== Proteome of human colorectal cancer-associated fibroblasts in 2D culture (vehicle control) (rows 1–440 of 7048) ==

Cancer-associated fibroblasts (CAFs) from human colorectal tumours were grown as flat monolayers and treated with DMSO, the solvent control for a study of the MEK1/2 inhibitor trametinib. CAFs are activated stromal cells that build and remodel the extracellular matrix around tumours, and MEK1/2 sits in the RAS–ERK signalling pathway that drives many of their growth and activation programmes. Proteins were measured by label-free data-independent acquisition mass spectrometry.

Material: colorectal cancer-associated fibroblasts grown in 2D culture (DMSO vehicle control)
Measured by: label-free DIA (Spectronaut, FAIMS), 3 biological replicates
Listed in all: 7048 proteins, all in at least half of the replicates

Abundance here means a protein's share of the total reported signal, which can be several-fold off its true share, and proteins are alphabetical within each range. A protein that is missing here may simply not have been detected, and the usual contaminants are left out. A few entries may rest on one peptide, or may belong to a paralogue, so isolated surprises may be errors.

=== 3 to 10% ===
H4C1
VIM

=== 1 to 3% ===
ACTG1
ALDH1A1
ANXA5
EEF1A1
PKM
PPIA
TUBA1B

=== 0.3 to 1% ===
ACTA2
ACTN1
ANXA1
ANXA2
ANXA6
CTSB
EEF2
FLNA
GAPDH
H1-3
H2BC13
H2BC21
H3C1
HSP90AB1
HSP90B1
HSPB1
LDHA
LGALS1
LMNA
MYH9
NQO1
PDLIM1
PGK1
PRDX1
STOM
TGM2
TUBB
TUBB4B
UCHL1
YWHAB

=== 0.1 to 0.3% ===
ACTN4
ADH5
AHNAK
AKR1B1
AKR1C1
ALDH2
ALDOA
ATP5F1A
ATP5F1B
CALM1/CALM2/CALM3
CALU
CAPNS1
CAPZA2
CAVIN1
CBR1
CFL1
CLIC1
CLTC
CNN3
CYB5R3
DPYSL2
EEF1D
EHD2
EIF4A1
ENO1
FHL2
FLNB
FLNC
FSCN1
FUS
G6PD
GDI2
GPI
GSN
GSTO1
H1-5
HNRNPA2B1
HNRNPC
HNRNPD
HNRNPU
HSP90AA1
HSPA1A/HSPA1B
HSPA5
HSPA8
HSPD1
HSPE1
LDHB
LGALS3
MDH2
MIF
MYL6
MYL9
NCL
NME2
NPM1
P4HB
PABPC1
PDIA3
PFN1
PGD
PLEC
PPA1
PPIB
PRDX5
PRDX6
PTGES3
RAN
RDX
RPL10A
RPL13
RPL15
RPL24
RPL27
RPL27A
RPL4
RPL6
RPL7
RPS15A
RPS16
RPS18
RPS25
RPS27A
RPS3
RPS9
RPSA
SLC25A6
SQOR
SRSF3
SYNCRIP
TAGLN2
TALDO1
THY1
TKT
TLN1
TPI1
TPM2
TPM3
TPM4
TUBB6
TXN
UBE2D3/UBE2D2
VCL
VCP
VDAC1
VDAC2
WARS1
XRCC6
YWHAZ

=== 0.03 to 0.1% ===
ACADVL
ACAT1
ACSL4
ACTR1A
ACTR2
ACTR3
ADH1B
ADH7
AHCY
ALPL
ANP32A
ANP32B
ANXA11
ANXA4
ANXA7
AP2B1
AP2M1
APMAP
ARF1
ARHGAP1
ARPC1B
ARPC2
ARPC3
ARPC4
ARPC5
ASPH
ATIC
ATP1A1
ATP5F1C
CALD1
CALR
CANX
CAP1
CAP2
CAPN1
CAPN2
CAPZA1
CAPZB
CAVIN2
CCT2
CCT3
CCT4
CCT5
CCT6A
CCT8
CD9
CES1
CKAP4
CNN2
COPA
COPB2
CORO1B
CORO1C
COX4I1
CS
CSTB
CTSC
CTSD
CTSZ
DARS1
DDOST
DDX1
DDX17
DDX39A
DDX3Y
DDX5
DECR1
DHX9
DLD
DPP4
DPYSL3
DSTN
DYNC1H1
EEF1B2
EEF1G
EFTUD2
EIF5A
EPHX1
ERP29
ERP44
ETFA
ETFB
FAU
FKBP9
GANAB
GET3
GLO1
GLUD1
GNB1
GNB2
GOT2
GSR
GSTP1
H2AC18
H2AZ1/H2AZ2
HADHB
HEXB
HK1
HLA-A
HMGB1
HNRNPA3
HNRNPF
HNRNPH2
HNRNPH3
HNRNPK
HNRNPM
HNRNPR
HNRNPUL2
HP1BP3
HSPA9
IDH1
IDH2
IFI16
ILF2
ILF3
ILK
IMPDH2
IQGAP1
ITGAV
ITGB1
KHDRBS1
KHSRP
KPNB1
LAMP1
LMNB2
LRRC59
LXN
MACROH2A1
MAPK3
MBOAT1
MDH1
MRPL13
MSN
MT-CO2
MTHFD1
MVP
MX1
MYL12B/MYL12A
MYO1B
MYO1C
MYOF
NAMPT
NIBAN2
NNMT
NONO
NPEPPS
NT5E
P4HA1
PALLD
PARK7
PCBP2
PCNA
PDIA4
PDLIM4
PDLIM7
PFKL
PFKP
PGAM1
PGLS
PHB1
PHB2
PHGDH
PKLR
PLD3
PLIN3
PLS3
PPP1CB
PPP2R1A
PRAF2
PRDX2
PRDX3
PRDX4
PRKCSH
PRKDC
PSAT1
PSMA3
PSMA4
PSMA6
PSMA7
PSME1
PTBP1
PTMS
PUS10
RAB11A
RAB11B
RAB1A
RAB43
RAB5B
RAB7A
RAC1
RACK1
RAD23B
RALY
RAP1B
RBBP4
RBMX
RCN1
RHOA
RNF213
RNH1
RPL10
RPL11
RPL14
RPL17
RPL18
RPL22
RPL28
RPL3
RPL30
RPL35A
RPL36
RPL38
RPL5
RPL7A
RPL8
RPL9
RPLP0
RPN1
RPS10
RPS11
RPS12
RPS13
RPS17
RPS19
RPS20
RPS21
RPS3A
RPS4X
RPS7
RPS8
RRBP1
RSU1
RTCB
RTN4
S100A10
SCARB2
SCP2
SEC31A
SEPTIN7
SEPTIN9
SERPINB6
SERPINH1
SETSIP
SFPQ
SH3BGRL
SH3BGRL3
SLC25A3
SND1
SNRPB/SNRPN
SNRPD3
SOD2
SPTAN1
SPTBN1
SRM
SRP9
SRSF1
SRSF2
SRSF6
SRSF7
SSR1
STAT1
STIP1
STMN1
STT3A
SYNM
TAGLN
TCP1
TGFB1I1
TPD52L2
TPM1
TRIM28
TRIM4
TUBB2B
TUBB3
TUFM
TXNDC17
TXNDC5
TXNL1
TXNRD1
U2AF2
UBA1
UBE2I
UBE2N
UBE2V1
UGDH
UQCRC1
VARS1
VPS35
WDR1
XRCC5
YWHAE
YWHAG
ZYX

Vimentin, cytoplasmic actin, histones and glycolytic enzymes such as pyruvate kinase, GAPDH and LDHA dominate, as expected for a mesenchymal cell. Smooth-muscle actin (ACTA2), transglutaminase 2 and galectin-1 rank high, in line with an activated, myofibroblast-like CAF state. MAP2K1 (MEK1), the drug's target, is detected at low abundance.